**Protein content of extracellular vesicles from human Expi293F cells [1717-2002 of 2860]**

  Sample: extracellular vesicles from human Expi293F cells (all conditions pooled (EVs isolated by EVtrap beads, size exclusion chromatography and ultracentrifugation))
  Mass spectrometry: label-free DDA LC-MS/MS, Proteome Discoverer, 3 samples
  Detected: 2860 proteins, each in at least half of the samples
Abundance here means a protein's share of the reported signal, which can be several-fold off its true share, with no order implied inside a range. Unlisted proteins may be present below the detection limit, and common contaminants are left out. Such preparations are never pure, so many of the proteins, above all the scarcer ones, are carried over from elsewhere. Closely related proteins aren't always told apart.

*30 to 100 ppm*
{"gene": "ABRACL", "name": "Costars family protein ABRACL"}
{"gene": "AP1G1", "name": "AP-1 complex subunit gamma-1"}
{"gene": "ARPC5", "name": "Actin-related protein 2/3 complex subunit 5"}
{"gene": "ARPC5L", "name": "Actin-related protein 2/3 complex subunit 5-like protein"}
{"gene": "CCNYL1", "name": "Cyclin-Y-like protein 1"}
{"gene": "CIAO1", "name": "Probable cytosolic iron-sulfur protein assembly protein CIAO1"}
{"gene": "CPSF3", "name": "Cleavage and polyadenylation specificity factor subunit 3"}
{"gene": "CRTAP", "name": "Cartilage-associated protein"}
{"gene": "CYFIP2", "name": "Cytoplasmic FMR1-interacting protein 2"}
{"gene": "DIP2C", "name": "Disco-interacting protein 2 homolog C"}
{"gene": "DTNA", "name": "Dystrobrevin"}
{"gene": "GMPPB", "name": "Mannose-1-phosphate guanylyltransferase catalytic subunit beta"}
{"gene": "GMPR2", "name": "GMP reductase"}
{"gene": "HIP1", "name": "Huntingtin-interacting protein 1"}
{"gene": "IFT27", "name": "Intraflagellar transport protein 27 homolog"}
{"gene": "INPP5A", "name": "Inositol polyphosphate-5-phosphatase A"}
{"gene": "LTBP4", "name": "Latent-transforming growth factor beta-binding protein 4"}
{"gene": "LYPLAL1", "name": "Lysophospholipase-like protein 1"}
{"gene": "ME1", "name": "NADP-dependent malic enzyme"}
{"gene": "NEDD8-MDP1", "name": "NEDD8-MDP1 readthrough"}
{"gene": "NMD3", "name": "60S ribosomal export protein NMD3"}
{"gene": "PDCD6", "name": "HCG1985580, isoform CRA_c"}
{"gene": "PPFIA1", "name": "Liprin-alpha-1"}
{"gene": "PPM1L", "name": "Protein phosphatase 1L"}
{"gene": "PPP2R5E", "name": "Serine/threonine-protein phosphatase 2A 56 kDa regulatory subunit epsilon isoform"}
{"gene": "PRPF8", "name": "Pre-mRNA-processing-splicing factor 8"}
{"gene": "PRRC2A", "name": "Protein PRRC2A"}
{"gene": "PSMB4", "name": "Proteasome subunit beta type-4"}
{"gene": "PSMD9", "name": "26S proteasome non-ATPase regulatory subunit 9"}
{"gene": "RANBP9", "name": "Ran-binding protein 9"}
{"gene": "RIPK1", "name": "Receptor-interacting serine/threonine-protein kinase 1"}
{"gene": "RPS6KA3", "name": "Non-specific serine/threonine protein kinase"}
{"gene": "RRAGC", "name": "Ras-related GTP-binding protein C"}
{"gene": "SLC16A7", "name": "Monocarboxylate transporter 2"}
{"gene": "SNX12", "name": "Sorting nexin-12"}
{"gene": "SPC24", "name": "Kinetochore protein Spc24"}
{"gene": "SPRYD7", "name": "SPRY domain-containing protein 7"}
{"gene": "SVEP1", "name": "Sushi, von Willebrand factor type A, EGF and pentraxin domain-containing protein 1"}
{"gene": "TTC1", "name": "Tetratricopeptide repeat protein 1"}
{"gene": "TTYH3", "name": "Protein tweety homolog 3"}
{"gene": "UFM1", "name": "Ubiquitin-fold modifier 1"}
{"gene": "VAMP3", "name": "Vesicle-associated membrane protein 3"}

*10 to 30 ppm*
{"gene name": "ACAP2", "description": "Arf-GAP with coiled-coil, ANK repeat and PH domain-containing protein 2"}
{"gene name": "ACP3", "description": "Prostatic acid phosphatase"}
{"gene name": "ADAM17", "description": "Disintegrin and metalloproteinase domain-containing protein 17"}
{"gene name": "ADAR", "description": "Double-stranded RNA-specific adenosine deaminase"}
{"gene name": "ADD1", "description": "Alpha-adducin"}
{"gene name": "ADISSP", "description": "Adipose-secreted signaling protein"}
{"gene name": "AKT2", "description": "RAC-beta serine/threonine-protein kinase"}
{"gene name": "ANKFY1", "description": "Rabankyrin-5"}
{"gene name": "AP3M1", "description": "AP-3 complex subunit mu-1"}
{"gene name": "AP3S1", "description": "AP-3 complex subunit sigma-1"}
{"gene name": "ARFGAP1", "description": "ADP-ribosylation factor GTPase-activating protein 1"}
{"gene name": "ARFGAP3", "description": "ADP-ribosylation factor GTPase-activating protein 3"}
{"gene name": "ARIH2", "description": "E3 ubiquitin-protein ligase ARIH2"}
{"gene name": "ATG4B", "description": "Cysteine protease ATG4B"}
{"gene name": "ATP1A3", "description": "Sodium/potassium-transporting ATPase subunit alpha-3"}
{"gene name": "ATP2B2", "description": "Plasma membrane calcium-transporting ATPase 2"}
{"gene name": "ATP6V0D1", "description": "V-type proton ATPase subunit"}
{"gene name": "AZGP1", "description": "Zinc-alpha-2-glycoprotein"}
{"gene name": "B3GNT5", "description": "Lactosylceramide 1,3-N-acetyl-beta-D-glucosaminyltransferase"}
{"gene name": "BABAM2", "description": "BRISC and BRCA1-A complex member 2"}
{"gene name": "BAG6", "description": "BCL2-associated athanogene 6"}
{"gene name": "BCAT1", "description": "Branched-chain-amino-acid aminotransferase, cytosolic"}
{"gene name": "BIN1", "description": "Myc box-dependent-interacting protein 1"}
{"gene name": "BRK1", "description": "Protein BRICK1"}
{"gene name": "C2CD5", "description": "C2 domain-containing protein 5"}
{"gene name": "C3", "description": "Complement C3"}
{"gene name": "CALD1", "description": "Caldesmon"}
{"gene name": "CAMK1", "description": "Calcium/calmodulin-dependent protein kinase type 1"}
{"gene name": "CAND2", "description": "Cullin-associated NEDD8-dissociated protein 2"}
{"gene name": "CAPN5", "description": "Calpain-5"}
{"gene name": "CARMIL1", "description": "F-actin-uncapping protein LRRC16A"}
{"gene name": "CARS1", "description": "Cysteine--tRNA ligase, cytoplasmic"}
{"gene name": "CBFB", "description": "Core-binding factor subunit beta"}
{"gene name": "CBX5", "description": "Chromobox protein homolog 5"}
{"gene name": "CCDC124", "description": "Coiled-coil domain-containing protein 124"}
{"gene name": "CDK4", "description": "Cyclin-dependent kinase 4"}
{"gene name": "CDK5RAP3", "description": "CDK5 regulatory subunit-associated protein 3"}
{"gene name": "CHID1", "description": "Chitinase domain-containing protein 1"}
{"gene name": "CHMP3", "description": "Charged multivesicular body protein 3"}
{"gene name": "CHRD", "description": "Chordin"}
{"gene name": "CIB1", "description": "Calcium and integrin-binding protein 1"}
{"gene name": "CKMT1A", "description": "Creatine kinase"}
{"gene name": "CLASP2", "description": "CLIP-associating protein 2"}
{"gene name": "CLDN12", "description": "Claudin-12"}
{"gene name": "CLIP1", "description": "CAP-Gly domain-containing linker protein 1"}
{"gene name": "CNNM3", "description": "Metal transporter CNNM3"}
{"gene name": "CNNM4", "description": "Metal transporter CNNM4"}
{"gene name": "CNOT3", "description": "CCR4-NOT transcription complex subunit 3"}
{"gene name": "COL5A1", "description": "Collagen alpha-1(V) chain"}
{"gene name": "COMMD4", "description": "COMM domain-containing protein 4"}
{"gene name": "COPZ1", "description": "Coatomer subunit zeta-1"}
{"gene name": "CPSF1", "description": "Cleavage and polyadenylation specificity factor subunit 1"}
{"gene name": "CRLF3", "description": "Cytokine receptor-like factor 3"}
{"gene name": "CST3", "description": "Cystatin-C"}
{"gene name": "CTNNBL1", "description": "Beta-catenin-like protein 1"}
{"gene name": "CTSH", "description": "Pro-cathepsin H"}
{"gene name": "CUTA", "description": "Protein CutA"}
{"gene name": "DAZAP1", "description": "DAZ-associated protein 1"}
{"gene name": "DCHS1", "description": "Protocadherin-16"}
{"gene name": "DEK", "description": "DEK oncogene (DNA binding), isoform CRA_b"}
{"gene name": "DENR", "description": "Density-regulated protein"}
{"gene name": "DICER1", "description": "Endoribonuclease Dicer"}
{"gene name": "DNAAF10", "description": "Dynein axonemal assembly factor 10"}
{"gene name": "DNAAF5", "description": "Dynein axonemal assembly factor 5"}
{"gene name": "DNAJB11", "description": "DnaJ homolog subfamily B member 11"}
{"gene name": "DPH5", "description": "Diphthine methyl ester synthase"}
{"gene name": "DUSP3", "description": "Dual specificity protein phosphatase 3"}
{"gene name": "DYNC1LI2", "description": "Cytoplasmic dynein 1 light intermediate chain 2"}
{"gene name": "DYNLRB1", "description": "Dynein light chain roadblock-type 1"}
{"gene name": "ECHDC1", "description": "Ethylmalonyl-CoA decarboxylase"}
{"gene name": "EFCAB14", "description": "EF-hand calcium-binding domain-containing protein 14"}
{"gene name": "EIF1", "description": "Eukaryotic translation initiation factor 1"}
{"gene name": "EIF4B", "description": "Eukaryotic translation initiation factor 4B"}
{"gene name": "EIPR1", "description": "EARP and GARP complex-interacting protein 1"}
{"gene name": "ENOPH1", "description": "Enolase-phosphatase E1"}
{"gene name": "EPB41L1", "description": "Band 4.1-like protein 1"}
{"gene name": "EPHA3", "description": "Ephrin type-A receptor 3"}
{"gene name": "EPS15", "description": "Epidermal growth factor receptor substrate 15"}
{"gene name": "EPS15L1", "description": "Epidermal growth factor receptor substrate 15-like 1"}
{"gene name": "ERC1", "description": "ELKS/Rab6-interacting/CAST family member 1"}
{"gene name": "ERCC6L", "description": "DNA excision repair protein ERCC-6-like"}
{"gene name": "ERICH5", "description": "Glutamate-rich protein 5"}
{"gene name": "EXOSC2", "description": "Exosome complex component RRP4"}
{"gene name": "EXOSC5", "description": "Exosome complex component RRP46"}
{"gene name": "FAM177A1", "description": "Protein FAM177A1"}
{"gene name": "FAM98A", "description": "Protein FAM98A"}
{"gene name": "FLII", "description": "Protein flightless-1 homolog"}
{"gene name": "FNBP1", "description": "Formin-binding protein 1"}
{"gene name": "FNTA", "description": "Farnesyltransferase, CAAX box, alpha, isoform CRA_c"}
{"gene name": "FOLR1", "description": "Folate receptor alpha"}
{"gene name": "GBE1", "description": "1,4-alpha-glucan branching enzyme"}
{"gene name": "GBF1", "description": "Golgi-specific brefeldin A-resistance guanine nucleotide exchange factor 1"}
{"gene name": "GMFB", "description": "Glia maturation factor beta"}
{"gene name": "GOT1", "description": "Aspartate aminotransferase, cytoplasmic"}
{"gene name": "GPN1", "description": "GPN-loop GTPase 1"}
{"gene name": "GPX1", "description": "Glutathione peroxidase 1"}
{"gene name": "GTPBP1", "description": "GTP-binding protein 1"}
{"gene name": "GYG1", "description": "Glycogenin 1, isoform CRA_e"}
{"gene name": "GYPC", "description": "Glycophorin-C"}
{"gene name": "HEBP1", "description": "Heme-binding protein 1"}
{"gene name": "HEBP2", "description": "Heme-binding protein 2"}
{"gene name": "HK1", "description": "Hexokinase-1"}
{"gene name": "HMGA1", "description": "High mobility group protein HMG-I/HMG-Y"}
{"gene name": "HMGB2", "description": "High mobility group protein B2"}
{"gene name": "HSPB1", "description": "Heat shock protein beta-1"}
{"gene name": "HSPB8", "description": "Heat shock protein beta-8"}
{"gene name": "ILKAP", "description": "Integrin-linked kinase-associated serine/threonine phosphatase 2C"}
{"gene name": "IMPDH1", "description": "Inosine-5'-monophosphate dehydrogenase"}
{"gene name": "IPO11", "description": "Importin-11"}
{"gene name": "IPO8", "description": "Importin-8"}
{"gene name": "ITCH", "description": "E3 ubiquitin-protein ligase"}
{"gene name": "ITFG1", "description": "T-cell immunomodulatory protein"}
{"gene name": "ITGA7", "description": "Integrin alpha-7"}
{"gene name": "ITGA9", "description": "Integrin alpha-9"}
{"gene name": "ITM2B", "description": "Integral membrane protein 2"}
{"gene name": "JCHAIN", "description": "Immunoglobulin J chain"}
{"gene name": "JPT2", "description": "Jupiter microtubule-associated homolog 2"}
{"gene name": "KIF1B", "description": "Kinesin family member 1Bbeta isoform II"}
{"gene name": "KNTC1", "description": "Kinetochore-associated protein 1"}
{"gene name": "KYAT3", "description": "Kynurenine--oxoglutarate transaminase 3"}
{"gene name": "LAMA3", "description": "Laminin subunit alpha-3"}
{"gene name": "LAMP2", "description": "Lysosome-associated membrane glycoprotein 2"}
{"gene name": "LANCL2", "description": "LanC-like protein 2"}
{"gene name": "LIG1", "description": "DNA ligase 1"}
{"gene name": "LNPEP", "description": "Leucyl-cystinyl aminopeptidase"}
{"gene name": "LPL", "description": "Lipoprotein lipase"}
{"gene name": "LRP8", "description": "Low-density lipoprotein receptor-related protein 8"}
{"gene name": "LSM7", "description": "U6 snRNA-associated Sm-like protein LSm7"}
{"gene name": "MAEA", "description": "E3 ubiquitin-protein transferase MAEA"}
{"gene name": "MANSC1", "description": "MANSC domain-containing protein 1"}
{"gene name": "MET", "description": "Hepatocyte growth factor receptor"}
{"gene name": "MICA", "description": "MHC class I polypeptide-related sequence A"}
{"gene name": "MME", "description": "Atriopeptidase"}
{"gene name": "MSTO1", "description": "Protein misato homolog 1"}
{"gene name": "MTA1", "description": "Metastasis-associated protein MTA1"}
{"gene name": "MTX2", "description": "Metaxin-2"}
{"gene name": "NAGK", "description": "GlcNAc kinase"}
{"gene name": "NCAPH", "description": "Condensin complex subunit 2"}
{"gene name": "NCS1", "description": "Neuronal calcium sensor 1"}
{"gene name": "NEDD4L", "description": "HECT-type E3 ubiquitin transferase"}
{"gene name": "NHSL3", "description": "NHS-like protein 3"}
{"gene name": "NIP7", "description": "60S ribosome subunit biogenesis protein NIP7 homolog"}
{"gene name": "NT5C", "description": "5'(3')-deoxyribonucleotidase, cytosolic type"}
{"gene name": "NUDCD1", "description": "NudC domain-containing protein 1"}
{"gene name": "OCC1", "description": "Overexpressed in colon carcinoma 1 protein"}
{"gene name": "OPA1", "description": "Dynamin-like GTPase OPA1, mitochondrial"}
{"gene name": "PALM3", "description": "Paralemmin-3"}
{"gene name": "PAPSS2", "description": "Bifunctional 3'-phosphoadenosine 5'-phosphosulfate synthase 2"}
{"gene name": "PBK", "description": "Lymphokine-activated killer T-cell-originated protein kinase"}
{"gene name": "PCSK1N", "description": "ProSAAS"}
{"gene name": "PCSK6", "description": "Proprotein convertase subtilisin/kexin type 6"}
{"gene name": "PDAP1", "description": "28 kDa heat- and acid-stable phosphoprotein"}
{"gene name": "PDS5A", "description": "Sister chromatid cohesion protein PDS5 homolog A"}
{"gene name": "PDXDC1", "description": "Pyridoxal-dependent decarboxylase domain-containing protein 1"}
{"gene name": "PEX19", "description": "Peroxin-19"}
{"gene name": "PHKB", "description": "Phosphorylase b kinase regulatory subunit beta"}
{"gene name": "PIN1", "description": "Peptidyl-prolyl cis-trans isomerase NIMA-interacting 1"}
{"gene name": "PLEKHB2", "description": "Pleckstrin homology domain-containing family B member 2"}
{"gene name": "PODXL2", "description": "Podocalyxin-like protein 2"}
{"gene name": "POLR2E", "description": "DNA-directed RNA polymerases I, II, and III subunit RPABC1"}
{"gene name": "PRKAA1", "description": "5'-AMP-activated protein kinase catalytic subunit alpha-1"}
{"gene name": "PRKAR1A", "description": "cAMP-dependent protein kinase type I-alpha regulatory subunit"}
{"gene name": "PRKAR2B", "description": "cAMP-dependent protein kinase type II-beta regulatory subunit"}
{"gene name": "PRKCI", "description": "Protein kinase C iota type"}
{"gene name": "PRPS2", "description": "Ribose-phosphate pyrophosphokinase 2"}
{"gene name": "PSIP1", "description": "PC4 and SFRS1-interacting protein"}
{"gene name": "PSME2", "description": "Proteasome activator complex subunit 2"}
{"gene name": "PTPRG", "description": "Receptor-type tyrosine-protein phosphatase gamma"}
{"gene name": "PTPRK", "description": "Receptor-type tyrosine-protein phosphatase kappa"}
{"gene name": "PTRHD1", "description": "Putative peptidyl-tRNA hydrolase PTRHD1"}
{"gene name": "RAB22A", "description": "Ras-related protein Rab-22A"}
{"gene name": "RAB4A", "description": "Ras-related protein Rab-4A"}
{"gene name": "RABEP1", "description": "Rab GTPase-binding effector protein 1"}
{"gene name": "RAI14", "description": "Ankycorbin"}
{"gene name": "RBM12", "description": "RNA-binding protein 12"}
{"gene name": "RBM8A", "description": "RNA-binding protein 8A"}
{"gene name": "RCN1", "description": "Reticulocalbin-1"}
{"gene name": "RELCH", "description": "RAB11-binding protein RELCH"}
{"gene name": "RIC8A", "description": "Chaperone Ric-8A"}
{"gene name": "RNASE1", "description": "Ribonuclease pancreatic"}
{"gene name": "RNMT", "description": "mRNA (guanine-N(7))-methyltransferase"}
{"gene name": "RPAP3", "description": "RNA polymerase II-associated protein 3"}
{"gene name": "RRP9", "description": "U3 small nucleolar RNA-interacting protein 2"}
{"gene name": "RSU1", "description": "Ras suppressor protein 1"}
{"gene name": "RUFY1", "description": "RUN and FYVE domain-containing protein 1"}
{"gene name": "SCAMP2", "description": "Secretory carrier-associated membrane protein"}
{"gene name": "SCPEP1", "description": "Retinoid-inducible serine carboxypeptidase"}
{"gene name": "SEC24A", "description": "Protein transport protein Sec24A"}
{"gene name": "SEC24D", "description": "Protein transport protein Sec24D"}
{"gene name": "SEH1L", "description": "Nucleoporin SEH1"}
{"gene name": "SERINC3", "description": "Serine incorporator 3"}
{"gene name": "SETD3", "description": "Actin-histidine N-methyltransferase"}
{"gene name": "SETD7", "description": "Histone-lysine N-methyltransferase SETD7"}
{"gene name": "SF1", "description": "Splicing factor 1"}
{"gene name": "SHISA2", "description": "Protein shisa-2 homolog"}
{"gene name": "SIRT2", "description": "NAD-dependent protein deacetylase sirtuin-2"}
{"gene name": "SLC16A10", "description": "Monocarboxylate transporter 10"}
{"gene name": "SLC38A1", "description": "Sodium-coupled neutral amino acid symporter 1"}
{"gene name": "SLC6A11", "description": "Sodium- and chloride-dependent GABA transporter 3"}
{"gene name": "SLITRK5", "description": "SLIT and NTRK-like protein 5"}
{"gene name": "SMAD5", "description": "Mothers against decapentaplegic homolog 5"}
{"gene name": "SMARCC2", "description": "SWI/SNF complex subunit SMARCC2"}
{"gene name": "SNRPE", "description": "Small nuclear ribonucleoprotein E"}
{"gene name": "SNRPF", "description": "Small nuclear ribonucleoprotein F"}
{"gene name": "SORT1", "description": "Sortilin"}
{"gene name": "SPR", "description": "Sepiapterin reductase"}
{"gene name": "ST3GAL1", "description": "CMP-N-acetylneuraminate-beta-galactosamide-alpha-2,3-sialyltransferase 1"}
{"gene name": "STAM", "description": "Signal transducing adapter molecule 1"}
{"gene name": "STAT3", "description": "Signal transducer and activator of transcription 3"}
{"gene name": "STRN", "description": "Striatin"}
{"gene name": "STX6", "description": "Syntaxin-6"}
{"gene name": "SVIP", "description": "Small VCP/p97-interacting protein"}
{"gene name": "SYPL1", "description": "Synaptophysin-like protein 1"}
{"gene name": "SYTL4", "description": "Synaptotagmin-like protein 4"}
{"gene name": "TAB1", "description": "TGF-beta-activated kinase 1 and MAP3K7-binding protein 1"}
{"gene name": "TAOK3", "description": "Serine/threonine-protein kinase TAO3"}
{"gene name": "TBL1XR1", "description": "F-box-like/WD repeat-containing protein TBL1XR1"}
{"gene name": "TCERG1", "description": "Transcription elongation regulator 1"}
{"gene name": "TFPI", "description": "Tissue factor pathway inhibitor"}
{"gene name": "TGOLN2", "description": "Trans-Golgi network integral membrane protein 2"}
{"gene name": "THBS1", "description": "Thrombospondin-1"}
{"gene name": "TOP2A", "description": "DNA topoisomerase 2-alpha"}
{"gene name": "TRAPPC12", "description": "Trafficking protein particle complex subunit 12"}
{"gene name": "TSPAN33", "description": "Tetraspanin-33"}
{"gene name": "TSPAN4", "description": "Tetraspanin-4"}
{"gene name": "TTC4", "description": "Tetratricopeptide repeat protein 4"}
{"gene name": "TUBB3", "description": "Tubulin beta-3 chain"}
{"gene name": "TXLNA", "description": "Alpha-taxilin"}
{"gene name": "TXNL1", "description": "Thioredoxin-like protein 1"}
{"gene name": "TXNRD1", "description": "Thioredoxin-disulfide reductase"}
{"gene name": "UBE2C", "description": "Ubiquitin-conjugating enzyme E2 C"}
{"gene name": "UBE2D3", "description": "Ubiquitin-conjugating enzyme E2 D3"}
{"gene name": "UBE3C", "description": "Ubiquitin-protein ligase E3C"}
{"gene name": "UBL5", "description": "Ubiquitin-like protein 5"}
{"gene name": "USP11", "description": "Ubiquitin carboxyl-terminal hydrolase 11"}
{"gene name": "VAC14", "description": "Protein VAC14 homolog"}
{"gene name": "VANGL1", "description": "Vang-like protein 1"}
{"gene name": "VIPAS39", "description": "Spermatogenesis-defective protein 39 homolog"}
{"gene name": "VPS13C", "description": "Intermembrane lipid transfer protein VPS13C"}
{"gene name": "VPS36", "description": "Vacuolar protein-sorting-associated protein 36"}
{"gene name": "VPS37C", "description": "Vacuolar protein sorting-associated protein 37C"}
{"gene name": "WDR44", "description": "WD repeat-containing protein 44"}
{"gene name": "WNT5B", "description": "Protein Wnt-5b"}
{"gene name": "ZC3H15", "description": "Zinc finger CCCH domain-containing protein 15"}